Cell-surface proteins of resting mouse induced regulatory T cells captured by surface biotinylation [1-146 of 2350]

CD4 T cells from mouse spleen and lymph nodes were turned into Foxp3-positive regulatory T cells in culture with anti-CD3, anti-CD28, IL-2 and TGF-β, expanded with IL-2 and TGF-β, and then kept without anti-CD3 so they returned to a resting state. Proteins on the intact cells' surface were tagged with a membrane-impermeable, cleavable biotin reagent and pulled down on streptavidin beads before mass spectrometry. The study asked which membrane proteins these cells carry, in the context of how T cell activation alters glycosylation and binding by the macrophage sialic acid-binding lectin Siglec-1.

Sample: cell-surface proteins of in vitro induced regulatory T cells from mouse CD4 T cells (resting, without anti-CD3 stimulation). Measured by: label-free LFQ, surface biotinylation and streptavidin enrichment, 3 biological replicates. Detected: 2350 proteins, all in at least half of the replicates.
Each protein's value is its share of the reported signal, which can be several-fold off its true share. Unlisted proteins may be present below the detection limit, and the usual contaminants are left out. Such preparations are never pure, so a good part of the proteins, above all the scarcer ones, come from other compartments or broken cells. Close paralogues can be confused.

{"Rank": 1, "Gene name": "Actb", "Protein id": "P60710", "Protein name": "Actin, cytoplasmic 1", "Abundance (%)": 8.7}
{"Rank": 2, "Gene name": "Thy1", "Protein id": "P01831", "Protein name": "Thy-1 membrane glycoprotein", "Abundance (%)": 5.2}
{"Rank": 3, "Gene name": "Rps27a/Ubc/Ubb/…", "Protein id": "P62983", "Protein name": "Ubiquitin-ribosomal protein eS31 fusion protein", "Abundance (%)": 1.6}
{"Rank": 4, "Gene name": "Ptprc", "Protein id": "P06800", "Protein name": "Receptor-type tyrosine-protein phosphatase C", "Abundance (%)": 1.3}
{"Rank": 5, "Gene name": "Tuba1b", "Protein id": "P05213", "Protein name": "Tubulin alpha-1B chain", "Abundance (%)": 1.1}
{"Rank": 6, "Gene name": "Spn", "Protein id": "P15702", "Protein name": "Leukosialin", "Abundance (%)": 0.94}
{"Rank": 7, "Gene name": "Hspa8", "Protein id": "P63017", "Protein name": "Heat shock cognate 71 kDa protein", "Abundance (%)": 0.89}
{"Rank": 8, "Gene name": "H2-D1", "Protein id": "P01899", "Protein name": "H-2 class I histocompatibility antigen, D-B alpha chain", "Abundance (%)": 0.83}
{"Rank": 9, "Gene name": "Cfl1", "Protein id": "P18760", "Protein name": "Cofilin-1", "Abundance (%)": 0.82}
{"Rank": 10, "Gene name": "Tubb4b", "Protein id": "P68372", "Protein name": "Tubulin beta-4B chain", "Abundance (%)": 0.82}
{"Rank": 11, "Gene name": "Tubb5", "Protein id": "P99024", "Protein name": "Tubulin beta-5 chain", "Abundance (%)": 0.82}
{"Rank": 12, "Gene name": "Gapdh", "Protein id": "P16858", "Protein name": "Glyceraldehyde-3-phosphate dehydrogenase", "Abundance (%)": 0.81}
{"Rank": 13, "Gene name": "Cd5", "Protein id": "P13379", "Protein name": "T-cell surface glycoprotein CD5", "Abundance (%)": 0.75}
{"Rank": 14, "Gene name": "Rps8", "Protein id": "P62242", "Protein name": "Small ribosomal subunit protein eS8", "Abundance (%)": 0.73}
{"Rank": 15, "Gene name": "Rpl3", "Protein id": "P27659", "Protein name": "Large ribosomal subunit protein uL3", "Abundance (%)": 0.72}
{"Rank": 16, "Gene name": "Ran/Rasl2-9", "Protein id": "P62827", "Protein name": "GTP-binding nuclear protein Ran", "Abundance (%)": 0.68}
{"Rank": 17, "Gene name": "Rpl10/Rpl10l", "Protein id": "Q6ZWV3", "Protein name": "Large ribosomal subunit protein uL16", "Abundance (%)": 0.59}
{"Rank": 18, "Gene name": "Slc25a5", "Protein id": "P51881", "Protein name": "ADP/ATP translocase 2", "Abundance (%)": 0.58}
{"Rank": 19, "Gene name": "H2-K1", "Protein id": "Q3TH01", "Protein name": "Histocompatibility 2, K1, K region", "Abundance (%)": 0.58}
{"Rank": 20, "Gene name": "Prdx1", "Protein id": "P35700", "Protein name": "Peroxiredoxin-1", "Abundance (%)": 0.58}
{"Rank": 21, "Gene name": "Eef1a1", "Protein id": "P10126", "Protein name": "Elongation factor 1-alpha 1", "Abundance (%)": 0.58}
{"Rank": 22, "Gene name": "Eno1", "Protein id": "P17182", "Protein name": "Alpha-enolase", "Abundance (%)": 0.57}
{"Rank": 23, "Gene name": "Hmgb2", "Protein id": "P30681", "Protein name": "High mobility group protein B2", "Abundance (%)": 0.56}
{"Rank": 24, "Gene name": "Gnai2", "Protein id": "P08752", "Protein name": "Guanine nucleotide-binding protein G(i) subunit alpha-2", "Abundance (%)": 0.55}
{"Rank": 25, "Gene name": "Cd47", "Protein id": "Q61735", "Protein name": "Leukocyte surface antigen CD47", "Abundance (%)": 0.54}
{"Rank": 26, "Gene name": "Rps11", "Protein id": "P62281", "Protein name": "Small ribosomal subunit protein uS17", "Abundance (%)": 0.53}
{"Rank": 27, "Gene name": "H1-2", "Protein id": "P15864", "Protein name": "Histone H1.2", "Abundance (%)": 0.51}
{"Rank": 28, "Gene name": "Rpl18a", "Protein id": "P62717", "Protein name": "Large ribosomal subunit protein eL20", "Abundance (%)": 0.47}
{"Rank": 29, "Gene name": "Rps14", "Protein id": "P62264", "Protein name": "Small ribosomal subunit protein uS11", "Abundance (%)": 0.46}
{"Rank": 30, "Gene name": "Itgb7", "Protein id": "P26011", "Protein name": "Integrin beta-7", "Abundance (%)": 0.46}
{"Rank": 31, "Gene name": "Atp1b3", "Protein id": "P97370", "Protein name": "Sodium/potassium-transporting ATPase subunit beta-3", "Abundance (%)": 0.46}
{"Rank": 32, "Gene name": "Rpl8", "Protein id": "P62918", "Protein name": "Large ribosomal subunit protein uL2", "Abundance (%)": 0.45}
{"Rank": 33, "Gene name": "Hnrnpa3", "Protein id": "Q8BG05", "Protein name": "Heterogeneous nuclear ribonucleoprotein A3", "Abundance (%)": 0.44}
{"Rank": 34, "Gene name": "Hnrnpa2b1", "Protein id": "O88569", "Protein name": "Heterogeneous nuclear ribonucleoproteins A2/B1", "Abundance (%)": 0.44}
{"Rank": 35, "Gene name": "Myh9", "Protein id": "Q8VDD5", "Protein name": "Myosin-9", "Abundance (%)": 0.43}
{"Rank": 36, "Gene name": "Atp1a1", "Protein id": "Q8VDN2", "Protein name": "Sodium/potassium-transporting ATPase subunit alpha-1", "Abundance (%)": 0.41}
{"Rank": 37, "Gene name": "Coro1a", "Protein id": "O89053", "Protein name": "Coronin-1A", "Abundance (%)": 0.4}
{"Rank": 38, "Gene name": "Rps6", "Protein id": "P62754", "Protein name": "Small ribosomal subunit protein eS6", "Abundance (%)": 0.39}
{"Rank": 39, "Gene name": "Ptpn7", "Protein id": "Q8BUM3", "Protein name": "Tyrosine-protein phosphatase non-receptor type 7", "Abundance (%)": 0.39}
{"Rank": 40, "Gene name": "Ldha", "Protein id": "P06151", "Protein name": "L-lactate dehydrogenase A chain", "Abundance (%)": 0.38}
{"Rank": 41, "Gene name": "Rpl11", "Protein id": "Q9CXW4", "Protein name": "Large ribosomal subunit protein uL5", "Abundance (%)": 0.37}
{"Rank": 42, "Gene name": "Rac2", "Protein id": "Q05144", "Protein name": "Ras-related C3 botulinum toxin substrate 2", "Abundance (%)": 0.37}
{"Rank": 43, "Gene name": "H2bc4/H2bc9/H2bc7/…", "Protein id": "Q6ZWY9", "Protein name": "Histone H2B type 1-C/E/G", "Abundance (%)": 0.37}
{"Rank": 44, "Gene name": "Rpl27a", "Protein id": "P14115", "Protein name": "Large ribosomal subunit protein uL15", "Abundance (%)": 0.36}
{"Rank": 45, "Gene name": "Cd2", "Protein id": "P08920", "Protein name": "T-cell surface antigen CD2", "Abundance (%)": 0.36}
{"Rank": 46, "Gene name": "Bsg", "Protein id": "P18572", "Protein name": "Basigin", "Abundance (%)": 0.36}
{"Rank": 47, "Gene name": "Hsp90ab1", "Protein id": "P11499", "Protein name": "Heat shock protein HSP 90-beta", "Abundance (%)": 0.36}
{"Rank": 48, "Gene name": "Hp1bp3", "Protein id": "Q3TEA8", "Protein name": "Heterochromatin protein 1-binding protein 3", "Abundance (%)": 0.36}
{"Rank": 49, "Gene name": "Cd48", "Protein id": "P18181", "Protein name": "CD48 antigen", "Abundance (%)": 0.35}
{"Rank": 50, "Gene name": "Rps3a", "Protein id": "P97351", "Protein name": "Small ribosomal subunit protein eS1", "Abundance (%)": 0.35}
{"Rank": 51, "Gene name": "Gnb2", "Protein id": "P62880", "Protein name": "Guanine nucleotide-binding protein G(I)/G(S)/G(T) subunit beta-2", "Abundance (%)": 0.34}
{"Rank": 52, "Gene name": "Shank3", "Protein id": "Q4ACU6", "Protein name": "SH3 and multiple ankyrin repeat domains protein 3", "Abundance (%)": 0.34}
{"Rank": 53, "Gene name": "Npm1", "Protein id": "Q61937", "Protein name": "Nucleophosmin", "Abundance (%)": 0.34}
{"Rank": 54, "Gene name": "Rps3", "Protein id": "P62908", "Protein name": "Small ribosomal subunit protein uS3", "Abundance (%)": 0.34}
{"Rank": 55, "Gene name": "Itgb5", "Protein id": "O70309", "Protein name": "Integrin beta-5", "Abundance (%)": 0.33}
{"Rank": 56, "Gene name": "Atp5f1a", "Protein id": "Q03265", "Protein name": "ATP synthase F(1) complex subunit alpha, mitochondrial", "Abundance (%)": 0.31}
{"Rank": 57, "Gene name": "Actbl2", "Protein id": "Q8BFZ3", "Protein name": "Beta-actin-like protein 2", "Abundance (%)": 0.31}
{"Rank": 58, "Gene name": "Ddx5", "Protein id": "Q61656", "Protein name": "Probable ATP-dependent RNA helicase DDX5", "Abundance (%)": 0.3}
{"Rank": 59, "Gene name": "Rpl13a", "Protein id": "P19253", "Protein name": "Large ribosomal subunit protein uL13", "Abundance (%)": 0.3}
{"Rank": 60, "Gene name": "Rps2", "Protein id": "P25444", "Protein name": "Small ribosomal subunit protein uS5", "Abundance (%)": 0.29}
{"Rank": 61, "Gene name": "Nop56", "Protein id": "Q9D6Z1", "Protein name": "Nucleolar protein 56", "Abundance (%)": 0.29}
{"Rank": 62, "Gene name": "Nt5e", "Protein id": "Q61503", "Protein name": "5'-nucleotidase", "Abundance (%)": 0.29}
{"Rank": 63, "Gene name": "Rpl14", "Protein id": "Q9CR57", "Protein name": "Large ribosomal subunit protein eL14", "Abundance (%)": 0.29}
{"Rank": 64, "Gene name": "Hnrnpf", "Protein id": "Q9Z2X1", "Protein name": "Heterogeneous nuclear ribonucleoprotein F", "Abundance (%)": 0.28}
{"Rank": 65, "Gene name": "Mybbp1a", "Protein id": "Q7TPV4", "Protein name": "Myb-binding protein 1A", "Abundance (%)": 0.28}
{"Rank": 66, "Gene name": "Prdx4", "Protein id": "O08807", "Protein name": "Peroxiredoxin-4", "Abundance (%)": 0.28}
{"Rank": 67, "Gene name": "Rpl24", "Protein id": "Q8BP67", "Protein name": "Large ribosomal subunit protein eL24", "Abundance (%)": 0.28}
{"Rank": 68, "Gene name": "Rps9", "Protein id": "Q6ZWN5", "Protein name": "Small ribosomal subunit protein uS4", "Abundance (%)": 0.27}
{"Rank": 69, "Gene name": "Rpl7a", "Protein id": "P12970", "Protein name": "Large ribosomal subunit protein eL8", "Abundance (%)": 0.27}
{"Rank": 70, "Gene name": "Il2ra", "Protein id": "P01590", "Protein name": "Interleukin-2 receptor subunit alpha", "Abundance (%)": 0.27}
{"Rank": 71, "Gene name": "Vim", "Protein id": "P20152", "Protein name": "Vimentin", "Abundance (%)": 0.27}
{"Rank": 72, "Gene name": "Hnrnpu", "Protein id": "Q8VEK3", "Protein name": "Heterogeneous nuclear ribonucleoprotein U", "Abundance (%)": 0.27}
{"Rank": 73, "Gene name": "Rps20", "Protein id": "P60867", "Protein name": "Small ribosomal subunit protein uS10", "Abundance (%)": 0.27}
{"Rank": 74, "Gene name": "Cr1l", "Protein id": "Q64735", "Protein name": "Complement component receptor 1-like protein", "Abundance (%)": 0.26}
{"Rank": 75, "Gene name": "Rps15a", "Protein id": "P62245", "Protein name": "Small ribosomal subunit protein uS8", "Abundance (%)": 0.26}
{"Rank": 76, "Gene name": "Itgb2", "Protein id": "P11835", "Protein name": "Integrin beta-2", "Abundance (%)": 0.25}
{"Rank": 77, "Gene name": "Txn", "Protein id": "P10639", "Protein name": "Thioredoxin", "Abundance (%)": 0.24}
{"Rank": 78, "Gene name": "Slc3a2", "Protein id": "P10852", "Protein name": "Amino acid transporter heavy chain SLC3A2", "Abundance (%)": 0.24}
{"Rank": 79, "Gene name": "Rps4x", "Protein id": "P62702", "Protein name": "Small ribosomal subunit protein eS4", "Abundance (%)": 0.24}
{"Rank": 80, "Gene name": "Rpl7", "Protein id": "P14148", "Protein name": "Large ribosomal subunit protein uL30", "Abundance (%)": 0.24}
{"Rank": 81, "Gene name": "Slc44a2", "Protein id": "Q8BY89", "Protein name": "Choline transporter-like protein 2", "Abundance (%)": 0.23}
{"Rank": 82, "Gene name": "Rpl15", "Protein id": "Q9CZM2", "Protein name": "Large ribosomal subunit protein eL15", "Abundance (%)": 0.23}
{"Rank": 83, "Gene name": "Lck", "Protein id": "P06240", "Protein name": "Proto-oncogene tyrosine-protein kinase LCK", "Abundance (%)": 0.23}
{"Rank": 84, "Gene name": "Atp1b1", "Protein id": "P14094", "Protein name": "Sodium/potassium-transporting ATPase subunit beta-1", "Abundance (%)": 0.23}
{"Rank": 85, "Gene name": "Lcp1", "Protein id": "Q61233", "Protein name": "Plastin-2", "Abundance (%)": 0.23}
{"Rank": 86, "Gene name": "Itgal", "Protein id": "P24063", "Protein name": "Integrin alpha-L", "Abundance (%)": 0.23}
{"Rank": 87, "Gene name": "Hnrnph1", "Protein id": "O35737", "Protein name": "Heterogeneous nuclear ribonucleoprotein H", "Abundance (%)": 0.22}
{"Rank": 88, "Gene name": "Rpl17", "Protein id": "Q9CPR4", "Protein name": "Large ribosomal subunit protein uL22", "Abundance (%)": 0.22}
{"Rank": 89, "Gene name": "Lgals1", "Protein id": "P16045", "Protein name": "Galectin-1", "Abundance (%)": 0.21}
{"Rank": 90, "Gene name": "Pdia3", "Protein id": "P27773", "Protein name": "Protein disulfide-isomerase A3", "Abundance (%)": 0.21}
{"Rank": 91, "Gene name": "Slc25a3", "Protein id": "Q8VEM8", "Protein name": "Solute carrier family 25 member 3", "Abundance (%)": 0.21}
{"Rank": 92, "Gene name": "Myl6", "Protein id": "Q60605", "Protein name": "Myosin light polypeptide 6", "Abundance (%)": 0.21}
{"Rank": 93, "Gene name": "Rpl23", "Protein id": "P62830", "Protein name": "Large ribosomal subunit protein uL14", "Abundance (%)": 0.2}
{"Rank": 94, "Gene name": "Itgae", "Protein id": "Q60677", "Protein name": "Integrin alpha-E", "Abundance (%)": 0.2}
{"Rank": 95, "Gene name": "Vdac2", "Protein id": "Q60930", "Protein name": "Non-selective voltage-gated ion channel VDAC2", "Abundance (%)": 0.2}
{"Rank": 96, "Gene name": "Atp5f1b", "Protein id": "P56480", "Protein name": "ATP synthase F(1) complex catalytic subunit beta, mitochondrial", "Abundance (%)": 0.2}
{"Rank": 97, "Gene name": "Pkm", "Protein id": "P52480", "Protein name": "Pyruvate kinase PKM", "Abundance (%)": 0.2}
{"Rank": 98, "Gene name": "Calr", "Protein id": "P14211", "Protein name": "Calreticulin", "Abundance (%)": 0.19}
{"Rank": 99, "Gene name": "Myo1g", "Protein id": "Q5SUA5", "Protein name": "Unconventional myosin-Ig", "Abundance (%)": 0.19}
{"Rank": 100, "Gene name": "Cd4", "Protein id": "P06332", "Protein name": "T-cell surface glycoprotein CD4", "Abundance (%)": 0.19}
{"Rank": 101, "Gene name": "Lbr", "Protein id": "Q3U9G9", "Protein name": "Delta(14)-sterol reductase LBR", "Abundance (%)": 0.18}
{"Rank": 102, "Gene name": "Tpi1", "Protein id": "P17751", "Protein name": "Triosephosphate isomerase", "Abundance (%)": 0.18}
{"Rank": 103, "Gene name": "Capzb", "Protein id": "P47757", "Protein name": "F-actin-capping protein subunit beta", "Abundance (%)": 0.18}
{"Rank": 104, "Gene name": "B2m", "Protein id": "P01887", "Protein name": "Beta-2-microglobulin", "Abundance (%)": 0.18}
{"Rank": 105, "Gene name": "Rps27l", "Protein id": "Q6ZWY3", "Protein name": "Small ribosomal subunit protein eS27-like", "Abundance (%)": 0.18}
{"Rank": 106, "Gene name": "Cd6", "Protein id": "Q61003", "Protein name": "T-cell differentiation antigen CD6", "Abundance (%)": 0.18}
{"Rank": 107, "Gene name": "Eef2", "Protein id": "P58252", "Protein name": "Elongation factor 2", "Abundance (%)": 0.18}
{"Rank": 108, "Gene name": "H2ac13/H2ac6/Hist1h2ao/…", "Protein id": "C0HKE6", "Protein name": "Histone H2A type 1-I", "Abundance (%)": 0.18}
{"Rank": 109, "Gene name": "Slc7a5", "Protein id": "Q9Z127", "Protein name": "Large neutral amino acids transporter small subunit 1", "Abundance (%)": 0.18}
{"Rank": 110, "Gene name": "Ptprcap", "Protein id": "Q64697", "Protein name": "Protein tyrosine phosphatase receptor type C-associated protein", "Abundance (%)": 0.17}
{"Rank": 111, "Gene name": "Ass1", "Protein id": "P16460", "Protein name": "Argininosuccinate synthase", "Abundance (%)": 0.17}
{"Rank": 112, "Gene name": "Rpl4", "Protein id": "Q9D8E6", "Protein name": "Large ribosomal subunit protein uL4", "Abundance (%)": 0.17}
{"Rank": 113, "Gene name": "Hsp90b1", "Protein id": "P08113", "Protein name": "Endoplasmin", "Abundance (%)": 0.17}
{"Rank": 114, "Gene name": "Srp72", "Protein id": "F8VQC1", "Protein name": "Signal recognition particle subunit SRP72", "Abundance (%)": 0.17}
{"Rank": 115, "Gene name": "Hnrnpd", "Protein id": "Q60668", "Protein name": "Heterogeneous nuclear ribonucleoprotein D0", "Abundance (%)": 0.17}
{"Rank": 116, "Gene name": "Aco2", "Protein id": "Q99KI0", "Protein name": "Aconitate hydratase, mitochondrial", "Abundance (%)": 0.17}
{"Rank": 117, "Gene name": "Cd3e", "Protein id": "P22646", "Protein name": "T-cell surface glycoprotein CD3 epsilon chain", "Abundance (%)": 0.17}
{"Rank": 118, "Gene name": "Hnrnpk", "Protein id": "P61979", "Protein name": "Heterogeneous nuclear ribonucleoprotein K", "Abundance (%)": 0.16}
{"Rank": 119, "Gene name": "Hnrnpul2", "Protein id": "Q00PI9", "Protein name": "Heterogeneous nuclear ribonucleoprotein U-like protein 2", "Abundance (%)": 0.16}
{"Rank": 120, "Gene name": "Hspd1", "Protein id": "P63038", "Protein name": "60 kDa heat shock protein, mitochondrial", "Abundance (%)": 0.16}
{"Rank": 121, "Gene name": "Rab1b", "Protein id": "Q9D1G1", "Protein name": "Ras-related protein Rab-1B", "Abundance (%)": 0.16}
{"Rank": 122, "Gene name": "Itgb1", "Protein id": "P09055", "Protein name": "Integrin beta-1", "Abundance (%)": 0.16}
{"Rank": 123, "Gene name": "Nop58", "Protein id": "Q6DFW4", "Protein name": "Nucleolar protein 58", "Abundance (%)": 0.16}
{"Rank": 124, "Gene name": "Hspa5", "Protein id": "P20029", "Protein name": "Endoplasmic reticulum chaperone BiP", "Abundance (%)": 0.16}
{"Rank": 125, "Gene name": "Itga6", "Protein id": "Q61739", "Protein name": "Integrin alpha-6", "Abundance (%)": 0.16}
{"Rank": 126, "Gene name": "Sema4d", "Protein id": "O09126", "Protein name": "Semaphorin-4D", "Abundance (%)": 0.16}
{"Rank": 127, "Gene name": "Hnrnpa1", "Protein id": "P49312", "Protein name": "Heterogeneous nuclear ribonucleoprotein A1", "Abundance (%)": 0.16}
{"Rank": 128, "Gene name": "Ahnak", "Protein id": "E9Q616", "Protein name": "AHNAK nucleoprotein", "Abundance (%)": 0.16}
{"Rank": 129, "Gene name": "Rpl18", "Protein id": "P35980", "Protein name": "Large ribosomal subunit protein eL18", "Abundance (%)": 0.15}
{"Rank": 130, "Gene name": "Rpl37a", "Protein id": "P61514", "Protein name": "Large ribosomal subunit protein eL43", "Abundance (%)": 0.14}
{"Rank": 131, "Gene name": "Rack1", "Protein id": "P68040", "Protein name": "Small ribosomal subunit protein RACK1", "Abundance (%)": 0.14}
{"Rank": 132, "Gene name": "Hnrnpa0", "Protein id": "Q9CX86", "Protein name": "Heterogeneous nuclear ribonucleoprotein A0", "Abundance (%)": 0.14}
{"Rank": 133, "Gene name": "Cd38", "Protein id": "P56528", "Protein name": "ADP-ribosyl cyclase/cyclic ADP-ribose hydrolase 1", "Abundance (%)": 0.14}
{"Rank": 134, "Gene name": "Slc25a4", "Protein id": "P48962", "Protein name": "ADP/ATP translocase 1", "Abundance (%)": 0.14}
{"Rank": 135, "Gene name": "Samhd1", "Protein id": "Q60710", "Protein name": "Deoxynucleoside triphosphate triphosphohydrolase SAMHD1", "Abundance (%)": 0.14}
{"Rank": 136, "Gene name": "Rps29", "Protein id": "P62274", "Protein name": "Small ribosomal subunit protein uS14", "Abundance (%)": 0.14}
{"Rank": 137, "Gene name": "Rps23", "Protein id": "P62267", "Protein name": "Small ribosomal subunit protein uS12", "Abundance (%)": 0.13}
{"Rank": 138, "Gene name": "Arpc1b", "Protein id": "Q9WV32", "Protein name": "Actin-related protein 2/3 complex subunit 1B", "Abundance (%)": 0.13}
{"Rank": 139, "Gene name": "Rcc2", "Protein id": "Q8BK67", "Protein name": "Protein RCC2", "Abundance (%)": 0.13}
{"Rank": 140, "Gene name": "Rpl9", "Protein id": "P51410", "Protein name": "Large ribosomal subunit protein uL6", "Abundance (%)": 0.13}
{"Rank": 141, "Gene name": "Trbc1", "Protein id": "P01852", "Protein name": "T-cell receptor beta-1 chain C region", "Abundance (%)": 0.13}
{"Rank": 142, "Gene name": "Hmgb1", "Protein id": "P63158", "Protein name": "High mobility group protein B1", "Abundance (%)": 0.13}
{"Rank": 143, "Gene name": "Rpl19", "Protein id": "P84099", "Protein name": "Large ribosomal subunit protein eL19", "Abundance (%)": 0.13}
{"Rank": 144, "Gene name": "Selplg", "Protein id": "Q62170", "Protein name": "P-selectin glycoprotein ligand 1", "Abundance (%)": 0.13}
{"Rank": 145, "Gene name": "H3c1/H3-3a/H3-5/…", "Protein id": "P68433", "Protein name": "Histone H3.1", "Abundance (%)": 0.12}
{"Rank": 146, "Gene name": "Iqgap1", "Protein id": "Q9JKF1", "Protein name": "Ras GTPase-activating-like protein IQGAP1", "Abundance (%)": 0.12}

Many of the leading rows are classic T cell surface glycoproteins: Thy-1, CD45 (Ptprc), leukosialin (CD43), CD5, CD2, CD47, CD48, integrin β7 and MHC class I heavy chains. Actin, tubulins, ribosomal proteins and histones also rank high, which is common after streptavidin capture from whole cells, so a protein's presence here does not by itself show that it sits at the cell surface. The percentages are each protein's share of the total measured intensity, not absolute amounts.